Cricetulus griseus CMP-N-acetylneuraminate-beta-galactosamide-alpha-2,3-sialyltransferase 1 (I79_025546)

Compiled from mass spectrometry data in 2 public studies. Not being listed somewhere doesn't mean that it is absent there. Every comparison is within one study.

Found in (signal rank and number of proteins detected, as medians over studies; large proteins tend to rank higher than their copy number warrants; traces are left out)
- CHO-K1GS cells  #1800 of 4700 (1 study)
- CHO-K1 cells  #2400 of 5500 (1 study)

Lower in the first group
- non-antibody-producing CHO-K1GS cells grown in shake-flask culture | stationary phase (168 h) vs exponential growth phase (96 h) | 1.8× (n=4)